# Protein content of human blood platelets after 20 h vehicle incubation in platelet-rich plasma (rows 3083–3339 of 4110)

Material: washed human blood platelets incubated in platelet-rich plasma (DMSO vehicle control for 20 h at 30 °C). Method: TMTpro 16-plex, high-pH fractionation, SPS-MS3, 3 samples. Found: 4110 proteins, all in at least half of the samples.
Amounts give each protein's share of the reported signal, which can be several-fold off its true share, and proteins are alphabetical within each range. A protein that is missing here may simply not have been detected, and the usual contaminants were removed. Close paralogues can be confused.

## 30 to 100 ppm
A0A140VJL6 (Testicular tissue protein Li 92); A0A140VJR3 (Phosphoglycerate kinase); A0A140VKG0 (Glycerol kinase); A0A384MDQ7 (Epididymis secretory sperm binding protein); A0A384MEH9 (Epididymis secretory sperm binding protein); A0A5C2GHJ0 (IG c1312_light_IGKV1-27_IGKJ1); A8K0B9 (rRNA adenine N(6)-methyltransferase); A8K2H4 (Cathepsin B).
A8K3Q3 (UDP-glucuronate decarboxylase 1); A8KA33 (cDNA FLJ76690, highly similar to Homo sapiens neuronal protein isoform a mRNA); ABHD13 (Abhydrolase domain containing 13, isoform CRA_a); ABI2 (Abl interactor 2); ADAM17 (Disintegrin and metalloproteinase domain-containing protein 17); ALG10 (Dol-P-Glc:Glc(2)Man(9)GlcNAc(2)-PP-Dol alpha-1,2-glucosyltransferase); ANAPC1 (Anaphase-promoting complex subunit 1); ATG4A (Cysteine protease ATG4A).
ATOX1 (Copper transport protein ATOX1); ATP1B1 (Sodium/potassium-transporting ATPase subunit beta-1); ATP2B1 (Plasma membrane calcium-transporting ATPase 1); ATP7B (P-type Cu(+) transporter); AVEN (Cell death regulator Aven); B2R6S9 (cDNA, FLJ93097, highly similar to Homo sapiens low density lipoprotein receptor-related protein associated protein 1 (LRPAP1), mRNA); B2R6X2 (Beta-glucuronidase); B2R7Z4 (Platelet-activating factor receptor).
B3KN15 (cDNA FLJ13198 fis, clone NT2RP3004454, highly similar to Heparan sulfate 2-O-sulfotransferase 1); B3KR70 (cDNA FLJ33764 fis, clone BRCOC2000360, highly similar to Vacuolar ATP synthase subunit S1); B3KUR3 (cDNA FLJ40459 fis, clone TESTI2041800, highly similar to BISPHOSPHOGLYCERATE MUTASE); B4DG27 (cDNA FLJ53734, highly similar to Hematopoietic progenitor cell antigen CD34); B4DLS9 (cDNA FLJ54699, highly similar to Homo sapiens misato homolog 1 (MSTO1), mRNA); B4DM49 (Ubiquitin carboxyl-terminal hydrolase); B4E0E0 (cDNA FLJ54898, highly similar to Homo sapiens transmembrane protein 41B (TMEM41B), mRNA); B4E299 (Staphylococcal nuclease domain-containing protein).
B7Z2T9 (cDNA FLJ59514, highly similar to Membrane protein MLC1); B7Z3K1 (cDNA FLJ51973); B7Z3T9 (cDNA FLJ53345, highly similar to Leucine-zipper-like transcriptional regulator1); B7Z4Q0 (cDNA FLJ55728, highly similar to ADP-ribosylation factor GTPase-activating protein 3); B7Z5H0 (cDNA FLJ54129, highly similar to Nucleosome assembly protein 1-like 1); B7Z7H2 (cDNA FLJ58079, highly similar to Homo sapiens SH3 multiple domains 1 (SH3MD1), mRNA); BAG2 (BAG family molecular chaperone regulator 2); BECN1 (Beclin-1).
C8A (Complement component C8 alpha chain); C8G (Complement component C8 gamma chain); CA3 (Carbonic anhydrase); CBR4 (3-oxoacyl-[acyl-carrier-protein] reductase); CCDC93 (Coiled-coil domain-containing protein 93); CD59 (CD59 glycoprotein); CDC27 (Cell division cycle 27, isoform CRA_c); CEP250 (Centrosome-associated protein CEP250).
CHST12 (Carbohydrate sulfotransferase); CLEC3B (Tetranectin); CLPP (ATP-dependent Clp protease proteolytic subunit, mitochondrial); CLPTM1L (Cisplatin resistance related protein CRR9p, isoform CRA_c); CLTCL1 (Clathrin heavy chain 2); CNOT11 (CCR4-NOT transcription complex subunit 11); CNOT3 (CCR4-NOT transcription complex, subunit 3, isoform CRA_a); COX20 (Cytochrome c oxidase assembly protein COX20, mitochondrial).
DCP1A (DCP1 decapping enzyme-like protein A isoform 3); DEFA1 (Neutrophil defensin 1); DENND6A (Protein DENND6A); DERL1 (Derlin); DGKD (Diacylglycerol kinase); DNAJC8 (DnaJ homolog subfamily C member 8); ECI2 (Enoyl-CoA delta isomerase 2, mitochondrial); EIF1AX (Eukaryotic translation initiation factor 1A, X-chromosomal).
EIF4E2 (Eukaryotic translation initiation factor 4E type 2); ELOVL7 (Elongation of very long chain fatty acids protein); ENG (Endoglin); FARS2 (Phenylalanyl-tRNA synthetase); FBLN5 (Fibulin-5); FBXW2 (F-box/WD repeat-containing protein 2); FCGR2A (Low affinity immunoglobulin gamma Fc region receptor II-a); FHL1 (Four and a half LIM domains protein 1).
FKBP11 (Peptidylprolyl isomerase); FTH1 (Ferritin); FUCA2 (Plasma alpha-L-fucosidase); G3BP (G3BP protein); GCOM1 (DNA-directed RNA polymerase II subunit GRINL1A); GCSAML (Germinal center-associated signaling and motility-like protein); GLCCI1 (Glucocorticoid-induced transcript 1 protein); GNG5 (Guanine nucleotide-binding protein G(I)/G(S)/G(O) subunit gamma-5).
GON7 (EKC/KEOPS complex subunit GON7); GPAT4 (Glycerol-3-phosphate acyltransferase 4); GPR107 (GPR107 protein); GPX3 (Glutathione peroxidase 3); GPX7 (Glutathione peroxidase 7); GTDC1 (tRNA-queuosine alpha-mannosyltransferase); GYPC (Glycophorin-C); H3BN98 (40S ribosomal protein S15a).
HACD1 (Very-long-chain (3R)-3-hydroxyacyl-CoA dehydratase 1); HACD3 (Very-long-chain (3R)-3-hydroxyacyl-CoA dehydratase 3); HCCS (Holocytochrome c-type synthase); hCG_1640809 (HCG1640809, isoform CRA_b); hCG_2025883 (Ubiquinone biosynthesis protein); hCG_23373 (ADP-ribosylation factor-like 2); HEBP1 (Heme-binding protein 1); HEL-S-43 (Protein S100).
HGD (Homogentisate 1,2-dioxygenase); HINT1 (Epididymis secretory sperm binding protein); HPS4 (Hermansky-Pudlak syndrome 4, isoform CRA_a); HSPG2 (Basement membrane-specific heparan sulfate proteoglycan core protein); IGFBP3 (Insulin-like growth factor-binding protein 3); LEPROT (Leptin receptor gene-related protein); LIMK1 (Non-specific serine/threonine protein kinase); LSM1 (U6 snRNA-associated Sm-like protein LSm1).
MASTL (Serine/threonine-protein kinase greatwall); MCRIP1 (Mapk-regulated corepressor-interacting protein 1); MCTP2 (Multiple C2 and transmembrane domain-containing protein 2); MDM1 (Nuclear protein MDM1); ME3 (NADP-dependent malic enzyme, mitochondrial); MFSD6 (Major facilitator superfamily domain-containing protein 6); MGME1 (Mitochondrial genome maintenance exonuclease 1); MICOS13 (MICOS complex subunit MIC13).
MIF4GD (MIF4G domain-containing protein); MIGA2 (Mitoguardin 2); MKNK1 (MAP kinase-interacting serine/threonine-protein kinase 1); MMS19 (MMS19 nucleotide excision repair protein homolog); MRPL16 (Large ribosomal subunit protein uL16m); MRPL39 (Large ribosomal subunit protein mL39); MRPL44 (Large ribosomal subunit protein mL44); NAGA (Alpha-N-acetylgalactosaminidase).
NDUFB1 (Complex I-MNLL); NDUFB8 (NADH dehydrogenase [ubiquinone] 1 beta subcomplex subunit 8, mitochondrial); NDUFS6 (NADH dehydrogenase [ubiquinone] iron-sulfur protein 6, mitochondrial); NF2 (Neurofibromin 2 (Bilateral acoustic neuroma), isoform CRA_a); NFKB2 (Nuclear factor NF-kappa-B p100 subunit); NFKBIB (NF-kappa-B inhibitor beta); NIT1 (Deaminated glutathione amidase); NUDT16L1 (Tudor-interacting repair regulator protein).
OCIAD1 (OCIA domain-containing protein 1); OSBPL6 (Oxysterol-binding protein-related protein 6); P4HA1 (Prolyl 4-hydroxylase subunit alpha-1); PACS2 (Phosphofurin acidic cluster sorting protein 2); PAIP2 (PAIP2 protein); PAN3 (PAN2-PAN3 deadenylation complex subunit PAN3); PBLD (Phenazine biosynthesis-like domain-containing protein); PCTK2 (PCTAIRE protein kinase 2, isoform CRA_a).
PHYKPL (5-phosphohydroxy-L-lysine phospho-lyase); PITPNM1 (Membrane-associated phosphatidylinositol transfer protein 1); PLEKHF1 (Pleckstrin homology domain-containing family F member 1); PLIN4 (Perilipin-4); PPIL1 (Peptidyl-prolyl cis-trans isomerase-like 1); PPP1R14B (Protein phosphatase 1 regulatory subunit 14B); PTPN7 (Protein-tyrosine-phosphatase); Q59GT6 (Geranylgeranyl transferase type-2 subunit beta).
Q96T67 (TOB3); Q9UEI6 (Polio virus related protein 2, alpha isoform); RAB3IP (Rab-3A-interacting protein); RAB9A (RAB9A, member RAS oncogene family, isoform CRA_a); RALGAPA2 (Ral GTPase-activating protein subunit alpha-2); RAP2C (Ras-related protein Rap-2c); RBSN (Rabenosyn-5); RDH14 (Retinol dehydrogenase 14).
RFLNB (Refilin-B); RHBDF2 (Inactive rhomboid protein 2); RHOC (Rho-related GTP-binding protein RhoC); RHOH (Rho-related GTP-binding protein RhoH); RPE (Ribulose-phosphate 3-epimerase); RPL10A (Large ribosomal subunit protein uL1); S6B2A1 (IgG L chain); SCAMP3 (Secretory carrier-associated membrane protein 3).
SCRN2 (Secernin-2); SH3BP5L (SH3 domain-binding protein 5-like); SHARPIN (Sharpin); SHTN1 (Shootin-1); SIRT5 (NAD-dependent protein deacylase sirtuin-5, mitochondrial); SLC12A9 (Solute carrier family 12 member 9); SLC30A6 (Zinc transporter 6); SLC37A4 (Glucose-6-phosphate exchanger SLC37A4).
SMAP2 (Stromal membrane-associated protein 2); STING1 (Stimulator of interferon genes protein); STMN2 (Stathmin); SUMO3 (Small ubiquitin-related modifier 3); TBC1D20 (TBC1 domain family member 20); TCP11L1 (T-complex protein 11-like protein 1); TECPR1 (Tectonin beta-propeller repeat-containing protein 1); TFCP2 (Transcription factor CP2, isoform CRA_a).
THTPA (Thiamine-triphosphatase); TIA1 (Nucleolysin TIA-1 isoform p40); TMEM104 (Transmembrane protein 104); TMEM87B (Transmembrane protein 87B); TRAPPC2B (Trafficking protein particle complex subunit 2B); TRIM4 (E3 ubiquitin-protein ligase TRIM4); TRIP6 (Thyroid receptor-interacting protein 6); TRPV2 (Transient receptor potential cation channel subfamily V member 2).
TTC9C (Tetratricopeptide repeat protein 9C); TXNRD2 (Thioredoxin-disulfide reductase); UBE2Q1 (UBE2Q1 protein); UQCC1 (Ubiquinol-cytochrome-c reductase complex assembly factor 1); UQCRQ (Cytochrome b-c1 complex subunit 8); VRK2 (VRK2 protein); WDR7 (WD repeat-containing protein 7); XPR1 (Solute carrier family 53 member 1).
ZDHHC3 (Palmitoyltransferase); ZFPM1 (Zinc finger protein ZFPM1); ZFYVE21 (Zinc finger FYVE domain-containing protein 21).

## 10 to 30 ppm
ABCB7 (ATP-binding cassette sub-family B member 7 isoform 1); ACSF2 (Medium-chain acyl-CoA ligase ACSF2, mitochondrial); ADRA2A (Alpha-2A adrenergic receptor); APBB1IP (Amyloid beta A4 precursor protein-binding family B member 1-interacting protein); ARHGAP35 (ARHGAP35); ARK2N (Protein ARK2N); ATG4C (Cysteine protease ATG4C); ATL2 (Atlastin-2); B2RDT8 (cDNA, FLJ96764, highly similar to Homo sapiens sorting nexin 8 (SNX8), mRNA); B2RDX7 (cDNA, FLJ96814, highly similar to Homo sapiens CCR4-NOT transcription complex, subunit 2 (CNOT2),mRNA); B4DUP5 (cDNA FLJ60165, highly similar to Translation initiation factor eIF-2B subunit delta); C1orf50 (Uncharacterized protein C1orf50); C8orf82 (UPF0598 protein C8orf82); C9orf89 (Chromosome 9 open reading frame 89, isoform CRA_b); CCDC51 (Mitochondrial potassium channel); CNN3 (Calponin-3); CNNM3 (Metal transporter CNNM3); CRTC2 (CREB-regulated transcription coactivator 2); DCAF11 (DDB1- and CUL4-associated factor 11); EIF2D (Eukaryotic translation initiation factor 2D).
EIF4ENIF1 (Eukaryotic translation initiation factor 4E transporter); EMC10 (ER membrane protein complex subunit 10); ERI3 (ERI1 exoribonuclease 3); FHIT (Bis(5'-adenosyl)-triphosphatase); GC20 (Eukaryotic translation initiation factor 1B, isoform CRA_a); GCLC (Glutamate--cysteine ligase); GCSH (Glycine cleavage system H protein, mitochondrial); hCG_2002731 (Protein pelota homolog); HNRNPH2 (Heterogeneous nuclear ribonucleoprotein H2); HSPA8 (Heat shock cognate 71 kDa protein); IER3IP1 (Immediate early response 3-interacting protein 1); IPCEF1 (Interactor protein for cytohesin exchange factors 1); ISOC2 (Isochorismatase domain-containing protein 2); KDSR (3-ketodihydrosphingosine reductase); KIAA0100 (KIAA0100, isoform CRA_a); LMBRD2 (G-protein coupled receptor-associated protein LMBRD2); LSM12 (Protein LSM12); MIF (Epididymis secretory sperm binding protein); MRPS31 (Small ribosomal subunit protein mS31); MZT2B (Mitotic-spindle organizing protein 2B).
NCSTN (Nicastrin); NDUFA12 (NADH dehydrogenase [ubiquinone] 1 alpha subcomplex subunit 12); NDUFV3 (NADH dehydrogenase [ubiquinone] flavoprotein 3, mitochondrial); NHEJ1 (Non-homologous end-joining factor 1); NONO (Non-POU domain-containing octamer-binding protein); NUDT18 (8-oxo-dGDP phosphatase NUDT18); OSGEP (tRNA N6-adenosine threonylcarbamoyltransferase); PAN2 (PAN2-PAN3 deadenylation complex catalytic subunit PAN2); PAOX (Peroxisomal N(1)-acetyl-spermine/spermidine oxidase); PDK2 (Protein-serine/threonine kinase); PIH1D1 (PIH1 domain-containing protein 1); PNMA1 (PNMA1 protein); PPT1 (Palmitoyl-protein hydrolase 1); Q53H53 (Dimethylaniline monooxygenase); RPS8 (40S ribosomal protein S8); SDSL (L-serine ammonia-lyase); SEPT7 (Septin); SLC16A7 (Monocarboxylate transporter 2); SLC7A1 (Solute carrier family 7 (Cationic amino acid transporter, y+ system), member 1); SNX18 (Sorting nexin-18).
STAT2 (Signal transducer and activator of transcription); UBE2G2 (Ubiquitin-conjugating enzyme E2 G2).